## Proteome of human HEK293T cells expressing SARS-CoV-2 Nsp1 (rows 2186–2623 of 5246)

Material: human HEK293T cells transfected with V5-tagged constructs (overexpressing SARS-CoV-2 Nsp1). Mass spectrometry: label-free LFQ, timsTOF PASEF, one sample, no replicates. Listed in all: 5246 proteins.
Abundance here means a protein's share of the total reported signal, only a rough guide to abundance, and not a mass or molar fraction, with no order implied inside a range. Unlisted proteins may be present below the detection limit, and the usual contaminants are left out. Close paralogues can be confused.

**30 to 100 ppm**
{"gene": "AAAS", "accession": "Q9NRG9"}
{"gene": "AAMP", "accession": "Q13685"}
{"gene": "AATF", "accession": "Q9NY61"}
{"gene": "ACOX1", "accession": "Q15067"}
{"gene": "AHNAK", "accession": "Q09666"}
{"gene": "AK3", "accession": "Q9UIJ7"}
{"gene": "ALCAM", "accession": "Q13740"}
{"gene": "ALDH1L1", "accession": "O75891"}
{"gene": "ALDH5A1", "accession": "P51649"}
{"gene": "ALDH7A1", "accession": "P49419"}
{"gene": "ALDH9A1", "accession": "P49189"}
{"gene": "ALDOC", "accession": "P09972"}
{"gene": "ANAPC1", "accession": "Q9H1A4"}
{"gene": "ANAPC2", "accession": "Q9UJX6"}
{"gene": "ANAPC4", "accession": "Q9UJX5"}
{"gene": "AP3B1", "accession": "O00203"}
{"gene": "APOOL", "accession": "Q6UXV4"}
{"gene": "ARHGAP35", "accession": "Q9NRY4"}
{"gene": "ARID1A", "accession": "O14497"}
{"gene": "ARID1B", "accession": "Q8NFD5"}
{"gene": "ARIH1", "accession": "Q9Y4X5"}
{"gene": "ARL14EP", "accession": "Q8N8R7"}
{"gene": "ARL6", "accession": "Q9H0F7"}
{"gene": "ARL6IP5", "accession": "O75915"}
{"gene": "ARL8B/ARL8A", "accession": "Q9NVJ2"}
{"gene": "ARMC6", "accession": "Q6NXE6"}
{"gene": "ARMH3", "accession": "Q5T2E6"}
{"gene": "ASCC3", "accession": "Q8N3C0"}
{"gene": "ASH2L", "accession": "Q9UBL3"}
{"gene": "ATG3", "accession": "Q9NT62"}
{"gene": "ATL2", "accession": "Q8NHH9"}
{"gene": "ATP1A3", "accession": "P13637"}
{"gene": "ATXN2", "accession": "Q99700"}
{"gene": "ATXN2L", "accession": "Q8WWM7"}
{"gene": "B3GLCT", "accession": "Q6Y288"}
{"gene": "BABAM1", "accession": "Q9NWV8"}
{"gene": "BAG6", "accession": "P46379"}
{"gene": "BAZ2A", "accession": "Q9UIF9"}
{"gene": "BCAT2", "accession": "O15382"}
{"gene": "BCKDK", "accession": "O14874"}
{"gene": "BCL2L13", "accession": "Q9BXK5"}
{"gene": "BET1", "accession": "O15155"}
{"gene": "BLOC1S6", "accession": "Q9UL45"}
{"gene": "BOP1", "accession": "Q14137"}
{"gene": "BRD7", "accession": "Q9NPI1"}
{"gene": "BRD8", "accession": "Q9H0E9"}
{"gene": "BROX", "accession": "Q5VW32"}
{"gene": "BRPF1", "accession": "P55201"}
{"gene": "C12orf57", "accession": "Q99622"}
{"gene": "C1orf52", "accession": "Q8N6N3"}
{"gene": "CAMK2D", "accession": "Q13557"}
{"gene": "CBFB", "accession": "Q13951"}
{"gene": "CCDC22", "accession": "O60826"}
{"gene": "CCDC25", "accession": "Q86WR0"}
{"gene": "CCDC6", "accession": "Q16204"}
{"gene": "CCDC86", "accession": "Q9H6F5"}
{"gene": "CCNK", "accession": "O75909"}
{"gene": "CD2BP2", "accession": "O95400"}
{"gene": "CDK12", "accession": "Q9NYV4"}
{"gene": "CDK2", "accession": "P24941"}
{"gene": "CDK5RAP3", "accession": "Q96JB5"}
{"gene": "CDKAL1", "accession": "Q5VV42"}
{"gene": "CELF2", "accession": "O95319"}
{"gene": "CEP135", "accession": "Q66GS9"}
{"gene": "CHCHD4", "accession": "Q8N4Q1"}
{"gene": "CHDH", "accession": "Q8NE62"}
{"gene": "CHID1", "accession": "Q9BWS9"}
{"gene": "CHRAC1", "accession": "Q9NRG0"}
{"gene": "CHTOP", "accession": "Q9Y3Y2"}
{"gene": "CIAO2B", "accession": "Q9Y3D0"}
{"gene": "CIAO3", "accession": "Q9H6Q4"}
{"gene": "CIAPIN1", "accession": "Q6FI81"}
{"gene": "CKM", "accession": "P06732"}
{"gene": "CLPTM1L", "accession": "Q96KA5"}
{"gene": "CLTA", "accession": "P09496"}
{"gene": "CMSS1", "accession": "Q9BQ75"}
{"gene": "CNN2", "accession": "Q99439"}
{"gene": "CNN3", "accession": "Q15417"}
{"gene": "COA6", "accession": "Q5JTJ3"}
{"gene": "COA7", "accession": "Q96BR5"}
{"gene": "COG1", "accession": "Q8WTW3"}
{"gene": "COG3", "accession": "Q96JB2"}
{"gene": "COG5", "accession": "Q9UP83"}
{"gene": "COMMD9", "accession": "Q9P000"}
{"gene": "COQ8B", "accession": "Q96D53"}
{"gene": "COX20", "accession": "Q5RI15"}
{"gene": "CPD", "accession": "O75976"}
{"gene": "CPSF4", "accession": "O95639"}
{"gene": "CRK", "accession": "P46108"}
{"gene": "CRNKL1", "accession": "Q9BZJ0"}
{"gene": "CSTF2", "accession": "P33240"}
{"gene": "CTPS2", "accession": "Q9NRF8"}
{"gene": "CTSC", "accession": "P53634"}
{"gene": "CTTNBP2NL", "accession": "Q9P2B4"}
{"gene": "CUL2", "accession": "Q13617"}
{"gene": "CUSTOS", "accession": "Q96C57"}
{"gene": "CWC15", "accession": "Q9P013"}
{"gene": "CWC22", "accession": "Q9HCG8"}
{"gene": "CYP2J2", "accession": "P51589"}
{"gene": "DAG1", "accession": "Q14118"}
{"gene": "DCAF1", "accession": "Q9Y4B6"}
{"gene": "DDX10", "accession": "Q13206"}
{"gene": "DDX41", "accession": "Q9UJV9"}
{"gene": "DEGS1", "accession": "O15121"}
{"gene": "DHPS", "accession": "P49366"}
{"gene": "DHX38", "accession": "Q92620"}
{"gene": "DHX57", "accession": "Q6P158"}
{"gene": "DIAPH2", "accession": "O60879"}
{"gene": "DIMT1", "accession": "Q9UNQ2"}
{"gene": "DNAJB6", "accession": "O75190"}
{"gene": "DNAJC17", "accession": "Q9NVM6"}
{"gene": "DNAJC2", "accession": "Q99543"}
{"gene": "DPYSL2", "accession": "Q16555"}
{"gene": "DR1", "accession": "Q01658"}
{"gene": "DTNA", "accession": "Q9Y4J8"}
{"gene": "DUSP3", "accession": "P51452"}
{"gene": "DYNC2H1", "accession": "Q8NCM8"}
{"gene": "ECH1", "accession": "Q13011"}
{"gene": "EED", "accession": "O75530"}
{"gene": "EHHADH", "accession": "Q08426"}
{"gene": "EHMT1", "accession": "Q9H9B1"}
{"gene": "EHMT2", "accession": "Q96KQ7"}
{"gene": "EIF1AD", "accession": "Q8N9N8"}
{"gene": "EIF2B2", "accession": "P49770"}
{"gene": "EIF4A2", "accession": "Q14240"}
{"gene": "ELMOD2", "accession": "Q8IZ81"}
{"gene": "ELOA", "accession": "Q14241"}
{"gene": "ELP3", "accession": "Q9H9T3"}
{"gene": "EPS15L1", "accession": "Q9UBC2"}
{"gene": "ERBIN", "accession": "Q96RT1"}
{"gene": "ERLIN1", "accession": "O75477"}
{"gene": "ESYT2", "accession": "A0FGR8"}
{"gene": "ETFDH", "accession": "Q16134"}
{"gene": "EXOSC2", "accession": "Q13868"}
{"gene": "EYA4", "accession": "O95677"}
{"gene": "FAF1", "accession": "Q9UNN5"}
{"gene": "FAIM", "accession": "Q9NVQ4"}
{"gene": "FAM118B", "accession": "Q9BPY3"}
{"gene": "FAM98A", "accession": "Q8NCA5"}
{"gene": "FANCD2", "accession": "Q9BXW9"}
{"gene": "FANCI", "accession": "Q9NVI1"}
{"gene": "FIS1", "accession": "Q9Y3D6"}
{"gene": "FLAD1", "accession": "Q8NFF5"}
{"gene": "FLYWCH2", "accession": "Q96CP2"}
{"gene": "FOXO1", "accession": "Q12778"}
{"gene": "GALNT7", "accession": "Q86SF2"}
{"gene": "GATAD2A", "accession": "Q86YP4"}
{"gene": "GBA1", "accession": "P04062"}
{"gene": "GDPD1", "accession": "Q8N9F7"}
{"gene": "GFPT1", "accession": "Q06210"}
{"gene": "GINS3", "accession": "Q9BRX5"}
{"gene": "GIPC1", "accession": "O14908"}
{"gene": "GM2A", "accession": "P17900"}
{"gene": "GNA11", "accession": "P29992"}
{"gene": "GNAI3", "accession": "P08754"}
{"gene": "GNAQ", "accession": "P50148"}
{"gene": "GNE", "accession": "Q9Y223"}
{"gene": "GNL2", "accession": "Q13823"}
{"gene": "GNL3L", "accession": "Q9NVN8"}
{"gene": "GOLGA2", "accession": "Q08379"}
{"gene": "GOLGB1", "accession": "Q14789"}
{"gene": "GOPC", "accession": "Q9HD26"}
{"gene": "GPD1L", "accession": "Q8N335"}
{"gene": "GPHN", "accession": "Q9NQX3"}
{"gene": "GPN1", "accession": "Q9HCN4"}
{"gene": "GSK3B", "accession": "P49841"}
{"gene": "GTF2F2", "accession": "P13984"}
{"gene": "GTF3C2", "accession": "Q8WUA4"}
{"gene": "GTPBP10", "accession": "A4D1E9"}
{"gene": "GXYLT1", "accession": "Q4G148"}
{"gene": "HCCS", "accession": "P53701"}
{"gene": "HECTD1", "accession": "Q9ULT8"}
{"gene": "HELZ", "accession": "P42694"}
{"gene": "HEMK2", "accession": "Q9Y5N5"}
{"gene": "HEXA", "accession": "P06865"}
{"gene": "HGS", "accession": "O14964"}
{"gene": "HLA-A", "accession": "P04439"}
{"gene": "HRAS/NRAS", "accession": "P01112"}
{"gene": "HSD17B7", "accession": "P56937"}
{"gene": "HSPBP1", "accession": "Q9NZL4"}
{"gene": "HTT", "accession": "P42858"}
{"gene": "IFT57", "accession": "Q9NWB7"}
{"gene": "IGF2BP2", "accession": "Q9Y6M1"}
{"gene": "IGF2R", "accession": "P11717"}
{"gene": "ILK", "accession": "Q13418"}
{"gene": "IMPACT", "accession": "Q9P2X3"}
{"gene": "INPP5K", "accession": "Q9BT40"}
{"gene": "ISOC2", "accession": "Q96AB3"}
{"gene": "ISYNA1", "accession": "Q9NPH2"}
{"gene": "ITPA", "accession": "Q9BY32"}
{"gene": "JUP", "accession": "P14923"}
{"gene": "KIN", "accession": "O60870"}
{"gene": "KMT2B", "accession": "Q9UMN6"}
{"gene": "KRR1", "accession": "Q13601"}
{"gene": "LAMTOR1", "accession": "Q6IAA8"}
{"gene": "LARP4", "accession": "Q71RC2"}
{"gene": "LAS1L", "accession": "Q9Y4W2"}
{"gene": "LEO1", "accession": "Q8WVC0"}
{"gene": "LIMS1", "accession": "P48059"}
{"gene": "LIN28B", "accession": "Q6ZN17"}
{"gene": "LLPH", "accession": "Q9BRT6"}
{"gene": "LPCAT2", "accession": "Q7L5N7"}
{"gene": "LTO1", "accession": "F5GWS9"}
{"gene": "LYPLAL1", "accession": "Q5VWZ2"}
{"gene": "MAN1A2", "accession": "O60476"}
{"gene": "MAP1S", "accession": "Q66K74"}
{"gene": "MAP2K4", "accession": "P45985"}
{"gene": "MAPK14", "accession": "Q16539"}
{"gene": "MAPK3", "accession": "P27361"}
{"gene": "MCU", "accession": "Q8NE86"}
{"gene": "ME1", "accession": "P48163"}
{"gene": "MEAK7", "accession": "Q6P9B6"}
{"gene": "MED28", "accession": "Q9H204"}
{"gene": "MED4", "accession": "Q9NPJ6"}
{"gene": "MEMO1", "accession": "Q9Y316"}
{"gene": "MEPCE", "accession": "Q7L2J0"}
{"gene": "MGME1", "accession": "Q9BQP7"}
{"gene": "MIER1", "accession": "Q8N108"}
{"gene": "MINPP1", "accession": "Q9UNW1"}
{"gene": "MLEC", "accession": "Q14165"}
{"gene": "MMUT", "accession": "P22033"}
{"gene": "MON2", "accession": "Q7Z3U7"}
{"gene": "MOSPD2", "accession": "Q8NHP6"}
{"gene": "MPHOSPH6", "accession": "Q99547"}
{"gene": "MPRIP", "accession": "Q6WCQ1"}
{"gene": "MRPL32", "accession": "Q9BYC8"}
{"gene": "MRPL38", "accession": "Q96DV4"}
{"gene": "MRPL45", "accession": "Q9BRJ2"}
{"gene": "MRPL51", "accession": "Q4U2R6"}
{"gene": "MRPL53", "accession": "Q96EL3"}
{"gene": "MRPS16", "accession": "Q9Y3D3"}
{"gene": "MSH3", "accession": "P20585"}
{"gene": "MTMR6", "accession": "Q9Y217"}
{"gene": "MTPAP", "accession": "Q9NVV4"}
{"gene": "MTX1", "accession": "Q13505"}
{"gene": "MYO1B", "accession": "O43795"}
{"gene": "NCKAP1", "accession": "Q9Y2A7"}
{"gene": "NCOA5", "accession": "Q9HCD5"}
{"gene": "NDUFA10", "accession": "O95299"}
{"gene": "NDUFA6", "accession": "P56556"}
{"gene": "NDUFAF1", "accession": "Q9Y375"}
{"gene": "NDUFAF2", "accession": "Q8N183"}
{"gene": "NDUFB10", "accession": "O96000"}
{"gene": "NDUFS4", "accession": "O43181"}
{"gene": "NDUFV1", "accession": "P49821"}
{"gene": "NEK9", "accession": "Q8TD19"}
{"gene": "NELFA", "accession": "Q9H3P2"}
{"gene": "NME4", "accession": "O00746"}
{"gene": "NOB1", "accession": "Q9ULX3"}
{"gene": "NOC2L", "accession": "Q9Y3T9"}
{"gene": "NOP10", "accession": "Q9NPE3"}
{"gene": "NOTCH2", "accession": "Q04721"}
{"gene": "NR2F2", "accession": "P24468"}
{"gene": "NSMCE2", "accession": "Q96MF7"}
{"gene": "NT5C", "accession": "Q8TCD5"}
{"gene": "NT5DC2", "accession": "Q9H857"}
{"gene": "NTHL1", "accession": "P78549"}
{"gene": "NUBP2", "accession": "Q9Y5Y2"}
{"gene": "NUDT12", "accession": "Q9BQG2"}
{"gene": "NUDT15", "accession": "Q9NV35"}
{"gene": "NUDT2", "accession": "P50583"}
{"gene": "NUP153", "accession": "P49790"}
{"gene": "NUP58", "accession": "Q9BVL2"}
{"gene": "ORC3", "accession": "Q9UBD5"}
{"gene": "P4HA2", "accession": "O15460"}
{"gene": "PAN3", "accession": "Q58A45"}
{"gene": "PAPSS1", "accession": "O43252"}
{"gene": "PAPSS2", "accession": "O95340"}
{"gene": "PATL1", "accession": "Q86TB9"}
{"gene": "PBK", "accession": "Q96KB5"}
{"gene": "PBX2", "accession": "P40425"}
{"gene": "PCK2", "accession": "Q16822"}
{"gene": "PDCL3", "accession": "Q9H2J4"}
{"gene": "PDK3", "accession": "Q15120"}
{"gene": "PDLIM7", "accession": "Q9NR12"}
{"gene": "PDXDC1", "accession": "Q6P996"}
{"gene": "PEX11B", "accession": "O96011"}
{"gene": "PFDN5", "accession": "Q99471"}
{"gene": "PHF2", "accession": "O75151"}
{"gene": "PHIP", "accession": "Q8WWQ0"}
{"gene": "PIGU", "accession": "Q9H490"}
{"gene": "PIK3C2A", "accession": "O00443"}
{"gene": "PLCB3", "accession": "Q01970"}
{"gene": "PLOD3", "accession": "O60568"}
{"gene": "PMM2", "accession": "O15305"}
{"gene": "POGZ", "accession": "Q7Z3K3"}
{"gene": "POLD2", "accession": "P49005"}
{"gene": "POLDIP3", "accession": "Q9BY77"}
{"gene": "POLR1E", "accession": "Q9GZS1"}
{"gene": "POLR2B", "accession": "P30876"}
{"gene": "POLR3C", "accession": "Q9BUI4"}
{"gene": "POLR3D", "accession": "P05423"}
{"gene": "POLR3H", "accession": "Q9Y535"}
{"gene": "POMK", "accession": "Q9H5K3"}
{"gene": "PON2", "accession": "Q15165"}
{"gene": "PPID", "accession": "Q08752"}
{"gene": "PPIL3", "accession": "Q9H2H8"}
{"gene": "PPP1R10", "accession": "Q96QC0"}
{"gene": "PPP1R12A", "accession": "O14974"}
{"gene": "PPP1R2/PPP1R2B", "accession": "P41236"}
{"gene": "PPP3CA", "accession": "Q08209"}
{"gene": "PPP4R2", "accession": "Q9NY27"}
{"gene": "PRORP", "accession": "O15091"}
{"gene": "PRPF39", "accession": "Q86UA1"}
{"gene": "PRRC1", "accession": "Q96M27"}
{"gene": "PRRC2A", "accession": "P48634"}
{"gene": "PSMB4", "accession": "P28070"}
{"gene": "PSMB6", "accession": "P28072"}
{"gene": "PSME4", "accession": "Q14997"}
{"gene": "PTK2", "accession": "Q05397"}
{"gene": "PTPA", "accession": "Q15257"}
{"gene": "PTPMT1", "accession": "Q8WUK0"}
{"gene": "PTPN23", "accession": "Q9H3S7"}
{"gene": "PUM1", "accession": "Q14671"}
{"gene": "QKI", "accession": "Q96PU8"}
{"gene": "QRSL1", "accession": "Q9H0R6"}
{"gene": "RAB32", "accession": "Q13637"}
{"gene": "RABEP1", "accession": "Q15276"}
{"gene": "RALGAPB", "accession": "Q86X10"}
{"gene": "RCC1L", "accession": "Q96I51"}
{"gene": "RECQL", "accession": "P46063"}
{"gene": "REPS1", "accession": "Q96D71"}
{"gene": "RETSAT", "accession": "Q6NUM9"}
{"gene": "RFC1", "accession": "P35251"}
{"gene": "RIOK1", "accession": "Q9BRS2"}
{"gene": "RMND5A", "accession": "Q9H871"}
{"gene": "RNASEH2A", "accession": "O75792"}
{"gene": "RNF20", "accession": "Q5VTR2"}
{"gene": "RNMT", "accession": "O43148"}
{"gene": "ROCK1", "accession": "Q13464"}
{"gene": "RPP14", "accession": "O95059"}
{"gene": "RPP30", "accession": "P78346"}
{"gene": "RRP1", "accession": "P56182"}
{"gene": "RSBN1L", "accession": "Q6PCB5"}
{"gene": "RWDD1", "accession": "Q9H446"}
{"gene": "SACS", "accession": "Q9NZJ4"}
{"gene": "SAFB2", "accession": "Q14151"}
{"gene": "SART3", "accession": "Q15020"}
{"gene": "SCPEP1", "accession": "Q9HB40"}
{"gene": "SCYL2", "accession": "Q6P3W7"}
{"gene": "SDE2", "accession": "Q6IQ49"}
{"gene": "SDR39U1", "accession": "Q9NRG7"}
{"gene": "SEC22B", "accession": "O75396"}
{"gene": "SEC61B", "accession": "P60468"}
{"gene": "SEC62", "accession": "Q99442"}
{"gene": "SELENOO", "accession": "Q9BVL4"}
{"gene": "SEPTIN3", "accession": "Q9UH03"}
{"gene": "SF3B6", "accession": "Q9Y3B4"}
{"gene": "SGPL1", "accession": "O95470"}
{"gene": "SH3GL1", "accession": "Q99961"}
{"gene": "SH3GLB1", "accession": "Q9Y371"}
{"gene": "SHMT1", "accession": "P34896"}
{"gene": "SLC25A12", "accession": "O75746"}
{"gene": "SLC2A1", "accession": "P11166"}
{"gene": "SLC5A6", "accession": "Q9Y289"}
{"gene": "SLMAP", "accession": "Q14BN4"}
{"gene": "SMARCD1", "accession": "Q96GM5"}
{"gene": "SMCHD1", "accession": "A6NHR9"}
{"gene": "SMPD4", "accession": "Q9NXE4"}
{"gene": "SNX12", "accession": "Q9UMY4"}
{"gene": "SNX6", "accession": "Q9UNH7"}
{"gene": "SON", "accession": "P18583"}
{"gene": "SPC24", "accession": "Q8NBT2"}
{"gene": "SPECC1", "accession": "Q5M775"}
{"gene": "SPEN", "accession": "Q96T58"}
{"gene": "SPRYD4", "accession": "Q8WW59"}
{"gene": "SRPRB", "accession": "Q9Y5M8"}
{"gene": "STAMBP", "accession": "O95630"}
{"gene": "STXBP3", "accession": "O00186"}
{"gene": "SUB1", "accession": "P53999"}
{"gene": "SWAP70", "accession": "Q9UH65"}
{"gene": "SYPL1", "accession": "Q16563"}
{"gene": "TARBP1", "accession": "Q13395"}
{"gene": "TBC1D15", "accession": "Q8TC07"}
{"gene": "TEFM", "accession": "Q96QE5"}
{"gene": "TERF2", "accession": "Q15554"}
{"gene": "TFCP2", "accession": "Q12800"}
{"gene": "TGFBRAP1", "accession": "Q8WUH2"}
{"gene": "THOC1", "accession": "Q96FV9"}
{"gene": "THOP1", "accession": "P52888"}
{"gene": "THTPA", "accession": "Q9BU02"}
{"gene": "TIMM29", "accession": "Q9BSF4"}
{"gene": "TIMMDC1", "accession": "Q9NPL8"}
{"gene": "TM9SF3", "accession": "Q9HD45"}
{"gene": "TMF1", "accession": "P82094"}
{"gene": "TMOD3", "accession": "Q9NYL9"}
{"gene": "TMX3", "accession": "Q96JJ7"}
{"gene": "TMX4", "accession": "Q9H1E5"}
{"gene": "TOMM34", "accession": "Q15785"}
{"gene": "TP53BP1", "accession": "Q12888"}
{"gene": "TPM1", "accession": "P09493"}
{"gene": "TRIAP1", "accession": "O43715"}
{"gene": "TRIM24", "accession": "O15164"}
{"gene": "TRIP10", "accession": "Q15642"}
{"gene": "TRIP6", "accession": "Q15654"}
{"gene": "TTC4", "accession": "O95801"}
{"gene": "TTI1", "accession": "O43156"}
{"gene": "TXLNA", "accession": "P40222"}
{"gene": "UBAC1", "accession": "Q9BSL1"}
{"gene": "UBE2R2", "accession": "Q712K3"}
{"gene": "UBE2V2", "accession": "Q15819"}
{"gene": "UBE4A", "accession": "Q14139"}
{"gene": "UFSP2", "accession": "Q9NUQ7"}
{"gene": "UPF3B", "accession": "Q9BZI7"}
{"gene": "UQCRB", "accession": "P14927"}
{"gene": "URB2", "accession": "Q14146"}
{"gene": "USP10", "accession": "Q14694"}
{"gene": "USP3", "accession": "Q9Y6I4"}
{"gene": "USP36", "accession": "Q9P275"}
{"gene": "UTP18", "accession": "Q9Y5J1"}
{"gene": "UTP3", "accession": "Q9NQZ2"}
{"gene": "UTP6", "accession": "Q9NYH9"}
{"gene": "VARS2", "accession": "Q5ST30"}
{"gene": "VASP", "accession": "P50552"}
{"gene": "VPS28", "accession": "Q9UK41"}
{"gene": "WASHC2C", "accession": "Q9Y4E1"}
{"gene": "WASHC4", "accession": "Q2M389"}
{"gene": "WDHD1", "accession": "O75717"}
{"gene": "WDR26", "accession": "Q9H7D7"}
{"gene": "WDR59", "accession": "Q6PJI9"}
{"gene": "WDR74", "accession": "Q6RFH5"}
{"gene": "WIZ", "accession": "O95785"}
{"gene": "XAB2", "accession": "Q9HCS7"}
{"gene": "XYLB", "accession": "O75191"}
{"gene": "YBX3", "accession": "P16989"}
{"gene": "YES1", "accession": "P07947"}
{"gene": "YKT6", "accession": "O15498"}
{"gene": "YTHDC2", "accession": "Q9H6S0"}
{"gene": "YY1/YY2", "accession": "P25490"}
{"gene": "ZC3H11A", "accession": "O75152"}
{"gene": "ZC3HAV1L", "accession": "Q96H79"}
{"gene": "ZC3HC1", "accession": "Q86WB0"}
{"gene": "ZFP62", "accession": "Q8NB50"}
{"gene": "ZFP64", "accession": "A2A2N5"}
{"gene": "ZNF503", "accession": "Q96F45"}
{"gene": "ZNF512", "accession": "Q96ME7"}
{"gene": "ZNF629", "accession": "Q9UEG4"}
{"gene": "ZNRD2", "accession": "O60232"}